Mus musculus Mettl1 – tRNA (guanine-N(7)-)-methyltransferase

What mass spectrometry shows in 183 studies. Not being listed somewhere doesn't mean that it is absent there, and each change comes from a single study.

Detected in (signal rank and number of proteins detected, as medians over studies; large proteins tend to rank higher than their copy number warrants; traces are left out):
cancer-associated fibroblasts | #850 of 5500 (1 study)
small cell lung cancer cells | #1700 of 5700 (1 study)
IMG microglial cells | #2100 of 7700 (2 studies, 1700 to 2500)
activated B cells | #2200 of 7800 (2 studies, 2000 to 2400)
LM3 cells | #2000 of 5800 (1 study)
CGR8 cells | #2000 of 6000 (1 study)
E0771 cells | #2100 of 6000 (1 study)
neural stem cells | #2200 of 6200 (2 studies, 1400 to 3000)
BV-2 cells | #2300 of 6200 (3 studies, 1800 to 2600)
BMA3.1A7 cells | #2200 of 5500 (1 study)
intestinal organoids | #2200 of 5300 (2 studies, 1600 to 2700)
hepatoma cells | #2800 of 8600 (1 study)
CD8+ T cells | #2500 of 6800 (10 studies, middle half 2200 to 3200)
Neuro-2a cells | #2300 of 5200 (2 studies, 2100 to 2400)
neuroblastoma tumor | #2800 of 8200 (2 studies, 1700 to 3900)
C2C12 myotubes | #1900 of 3600 (1 study)
marginal zone B cells | #2200 of 4900 (1 study)
splenic marginal zone B cells | #2200 of 4900 (1 study)
Hepa 1-6 cells | #2600 of 6100 (2 studies, 2300 to 2800)
preCFU-E bone marrow progenitors | #2200 of 4400 (1 study)
primary myoblasts | #2500 of 6000 (1 study)
stomach | #2900 of 7700 (1 study)
colon | #3200 of 9400 (2 studies, 2700 to 3700)
Hoxb8 progenitor cells | #2300 of 4800 (1 study)
naive CD8+ T cells | #2300 of 4700 (2 studies, 2200 to 2500)
blood progenitor cells | #3100 of 8300 (1 study)
gonadal white adipocytes | #3000 of 7600 (1 study)
anterior presomitic mesoderm | #3000 of 7500 (1 study)
embryonic fibroblasts | #2800 of 6400 (17 studies, middle half 2600 to 3400)
immortalized bone marrow-derived macrophages | #2600 of 5700 (2 studies, 2600 to 2700)
ovary | #3200 of 7900 (1 study)
Pfa1 embryonic fibroblasts | #1900 of 2800 (1 study)
blastocyst | #2600 of 5200 (2 studies, 2500 to 2700)
colon epithelial cells | #2500 of 4700 (1 study)
intestinal epithelial cells | #3100 of 7300 (1 study)
CD4+ T cells | #3000 of 7100 (6 studies, 2200 to 4500)
somites | #3100 of 7500 (1 study)
hematopoietic progenitor cells | #2900 of 6600 (1 study)
posterior presomitic mesoderm | #3100 of 7400 (1 study)
T cells | #3000 of 6800 (2 studies, 2600 to 3400)
NIH-3T3 cells | #2800 of 5800 (4 studies, 1900 to 3200)
NSC-34 cells | #2900 of 6300 (1 study)
embryonic stem cells | #2800 of 5700 (15 studies, middle half 2600 to 3200)
ileum | #2900 of 6100 (1 study)
neocortex | #2700 of 5100 (1 study)
naive CD4+ T cells | #2200 of 3500 (2 studies, 2000 to 2300)
C2C12 cells | #3000 of 6100 (2 studies, 1900 to 4100)
pancreatic cancer cells | #3300 of 7100 (1 study)
CLU177 cells | #2600 of 4100 (1 study)
preMegE bone marrow progenitors | #2600 of 4200 (1 study)
T-cell blasts | #2600 of 4100 (1 study)
RAW264.7 cells | #2900 of 5300 (3 studies, 2100 to 3000)
distal colon | #3100 of 6000 (1 study)
cytotoxic T cells | #3300 of 6600 (5 studies, 2300 to 3400)
embryonic cerebral cortex | #3200 of 6200 (2 studies, 3100 to 3400)
B cells | #3400 of 6800 (2 studies, 3100 to 3600)
spleen | #3700 of 8200 (6 studies, 2200 to 5900)
activated splenocytes | #2900 of 5000 (1 study)
kidney medullary cells | #2700 of 4200 (1 study)
pluripotent stem cells | #3500 of 7000 (1 study)
N9 microglia | #3300 of 6300 (1 study)
activated CD4+ T cells | #2900 of 4600 (2 studies, 2600 to 3100)
iKras PDAC cells | #3000 of 5100 (1 study)
head | #3200 of 5800 (1 study)
small intestine | #3500 of 6900 (1 study)
Th2 cells | #3600 of 7200 (2 studies, 2600 to 4600)
embryo | #3300 of 5700 (1 study)
proximal colon | #3400 of 5900 (1 study)
spermatogonia | #3400 of 5900 (2 studies, 3100 to 3600)
spinal cord macrophages | #4000 of 8400 (1 study)
testis | #4200 of 8900 (2 studies, 3700 to 4800)
Ba/F3 cells | #3300 of 5300 (2 studies, 2600 to 3900)
gastruloids | #3200 of 5000 (1 study)
spermatocytes | #3800 of 7000 (1 study)
immortalized macrophages | #3200 of 4900 (1 study)
kidney | #3800 of 6800 (3 studies, 3500 to 7300)
MutuDC cells | #3700 of 6400 (1 study)
lung tumor | #3400 of 5500 (1 study)
embryo head | #4000 of 7400 (1 study)
primary neurons | #4400 of 9200 (1 study)
pancreatic epithelial cells | #3400 of 5400 (1 study)
retinal progenitor cells | #3200 of 4700 (1 study)
AML cells | #3500 of 5600 (1 study)
spleen B cells | #3700 of 5900 (2 studies, 3300 to 4100)
J774A.1 cells | #3700 of 5900 (1 study)
thymus | #4400 of 8000 (1 study)
muscle stem cells | #4100 of 6900 (1 study)
mini-oocytes | #3900 of 6000 (1 study)
B16-F10 cells | #4500 of 7400 (1 study)
lung | #4100 of 6300 (1 study)
bone marrow-derived macrophages | #4200 of 6300 (5 studies, 3800 to 4800)
ML-1 cells | #4500 of 7000 (1 study)
bone marrow inflammatory monocytes | #4400 of 6700 (1 study)
peritoneal macrophages | #4500 of 6800 (1 study)
lymph node T cells | #4600 of 7000 (1 study)
liver | #5200 of 8600 (5 studies, 4000 to 7200)
microglia | #5100 of 8500 (2 studies, 4200 to 6100)
intestine | #5100 of 8000 (1 study)
retina | #4900 of 7300 (1 study)
pancreatic islets | #5200 of 8500 (2 studies, 5100 to 5400)
cultured microglia | #4900 of 7000 (1 study)
pancreas | #5300 of 7900 (1 study)
brain | #5400 of 8000 (2 studies, 4500 to 6300)
brown adipose tissue | #5500 of 7900 (1 study)
visceral adipose tissue | #5900 of 8700 (1 study)

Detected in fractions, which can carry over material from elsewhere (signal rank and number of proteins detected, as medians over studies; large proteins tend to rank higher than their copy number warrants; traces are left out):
mesothelial cells, cytosol | #1200 of 4200 (1 study)
bone marrow, cytoplasm | #2300 of 8000 (1 study)

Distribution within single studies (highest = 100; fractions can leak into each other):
BV-2 cells 100, microglia 19, cultured microglia 10
fractions of neural stem cells: cytosol 100, whole 39, nucleus 6

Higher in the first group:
LPS + IL-4 stimulation vs naive — primary B cells from mouse lymph nodes, activated in culture — 2.5-fold (n=3)
LPS and IL-4 (24 h) vs naive — CD19+ B cells sorted from lymph nodes of adult C57BL/6 mice — 2-fold (n=3)
anti-IgM + anti-CD40 (40 h) vs naive — B cells purified from lymph nodes of adult C57BL/6 mice — 1.8-fold (n=3)
anti-IgM + anti-CD40 + IL-4 (40 h) vs naive — B cells purified from lymph nodes of adult C57BL/6 mice — 1.9-fold (n=3)
anti-IgM + IL-4 (40 h) vs naive — B cells purified from lymph nodes of adult C57BL/6 mice — 1.9-fold (n=3)
CD3/CD28 activation for 48 h vs non-stimulated, empty vector — primary CD4+ T cells from mice transduced with an empty vector — 1.5-fold (n=4)
CD3/CD28 stimulation for 48 h vs not stimulated, Foxk1 knockout — CD8+ T cells from wild-type mice — 2-fold (n=4)
day 3 vs day 0 of reprogramming, wild-type — mouse embryonic fibroblasts and early iPSC colonies during reprogramming with Yamanaka factors — 2.5-fold (n=3)
48 h vs 0 h — mouse embryonic stem cell-derived gastruloids — 1.6-fold (n=3)
72 h vs 0 h — mouse embryonic stem cell-derived gastruloids — 1.9-fold (n=3)
96 h vs 0 h — mouse embryonic stem cell-derived gastruloids — 1.8-fold (n=3)
120 h vs 0 h — mouse embryonic stem cell-derived gastruloids — 2-fold (n=3)
Pam3CSK4 (100 ng/mL, 6 h) vs untreated — immortalized bone-marrow-derived macrophages from mice — 5-fold (n=3)
transfected Kdo2-lipid A (1 ng/mL, 24 h) vs untreated — immortalized bone-marrow-derived macrophages from mice — 7-fold (n=3)
Pam3CSK4 priming then transfected Kdo2-lipid A vs untreated — immortalized bone-marrow-derived macrophages from mice — 7.1-fold (n=3)
Pam3CSK4 priming then transfected lipid IVa vs untreated — immortalized bone-marrow-derived macrophages from mice — 7.6-fold (n=3)
postnatal day 30 vs postnatal day 1, wild type — whole lenses of postnatal day 30 C57BL/6J mice vs whole lenses of postnatal day 1 C57BL/6J mice — 1.6-fold (n=3)
low arginine vs normal arginine medium, both with DMSO — mouse MBEC4 brain microvascular endothelial cells — 1.6-fold (n=3)
low arginine vs normal arginine medium, both with GCN2iB — mouse MBEC4 brain microvascular endothelial cells — 1.6-fold (n=3)
round spermatids vs late diplotene spermatocytes — sorted male germ cells from mouse testis — 1.7-fold (n=3)

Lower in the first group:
Myc knockout vs control — splenic follicular B cells from mice, sorted and activated in culture with anti-IgM and IL-4 for 24 h — 2.2-fold (n=3)
4 weeks vs 1 week of age — brain of C57BL/6J mice — 2.1-fold (n=9)
CYLD-deficient vs wild-type, day 3 of reprogramming — mouse embryonic fibroblasts and early iPSC colonies during reprogramming with Yamanaka factors — 2-fold (n=3)
epiblast-like stem cells (72 h) vs 2iL ground state — mouse E14Tg2a embryonic stem cells — 1.7-fold (n=3)
2iL to serum/LIF for 1 day vs 2iL — mouse E14Tg2a embryonic stem cells — 2.5-fold (n=3)
2iL to serum/LIF for 3 days vs 2iL — mouse E14Tg2a embryonic stem cells — 2.1-fold (n=3)
2iL to serum/LIF for 7 days vs 2iL — mouse E14Tg2a embryonic stem cells — 2-fold (n=3)
6-AN/Cys@ZIF-8 (24 h) vs untreated — mouse Hepa1-6 hepatoma cells — 1.5-fold (n=4)
4 weeks vs 1 week of age — kidney of C57BL/6J mice — 1.5-fold (n=10)
450 mOsm/l medium vs 350 mOsm/l control, both at 37 °C — quiescent primary lung fibroblasts from mice, grown to confluence in culture — 1.3-fold (n=2)
osmotic stress (sucrose 450 mosm/L, 24 h) vs control medium, both Bpgm knockdown — mouse embryonic fibroblast (MEF) cells — 1.9-fold (n=5)
postnatal day 5 vs day 2 — oocytes isolated from mouse ovaries — 2.4-fold (n=6)
beta-cell Vps41 knockout vs floxed control — pancreatic islets of female mice — 1.5-fold (n=3)
4 weeks vs 1 week of age — spleen of C57BL/6J mice — 1.5-fold (n=10)

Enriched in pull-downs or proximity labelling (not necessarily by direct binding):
HA-IKZF1 wild-type pull-down vs control cells pull-down — anti-HA pull-downs from mouse B3 pre-B cells — quantified only in IKZF1 wild type (n=3)

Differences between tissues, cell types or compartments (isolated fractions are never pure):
nucleus vs whole cell input — mouse neural stem cells — 6.9-fold lower (n=4)
nucleus vs cytosol — mouse neural stem cells — 17-fold lower (n=4)

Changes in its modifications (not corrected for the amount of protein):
S21 phosphorylation (Q9Z120): insulin (100 nM, 10 min) vs no insulin, in control cells — mouse 3T3-L1 adipocytes differentiated in culture — quantified only in control insulin (n=6)
S21 phosphorylation (Q9Z120): insulin (100 nM, 10 min) vs no insulin, in dexamethasone-treated cells — mouse 3T3-L1 adipocytes differentiated in culture — quantified only in dex insulin (n=4)
S21 phosphorylation (Q9Z120): insulin (100 nM, 10 min) vs no insulin, in MPQ-treated cells — mouse 3T3-L1 adipocytes differentiated in culture — quantified only in MPQ insulin (n=4)
S21 phosphorylation (Q9Z120): HBSS starvation (1 h) vs fed DMEM, in ULK1-re-expressing cells — ULK1/ULK2 double knockout mouse embryonic fibroblasts — 6.4-fold lower (n=5)
S21 phosphorylation (Q9Z120): Fgfr2 lacking exon 18 overexpression vs GFP — mouse NMuMG mammary epithelial cells stably expressing the indicated construct — 1.8-fold higher (n=4)
S21 phosphorylation (Q9Z120): Fgfr2 lacking exon 18 vs full-length Fgfr2 — mouse NMuMG mammary epithelial cells stably expressing the indicated construct — 1.8-fold higher (n=4)
S21 phosphorylation (Q9Z120): Fgfr2 lacking exon 18 fused to Bicc1 vs full-length Fgfr2 fused to Bicc1 — mouse NMuMG mammary epithelial cells stably expressing the indicated construct — 2.1-fold higher (n=3)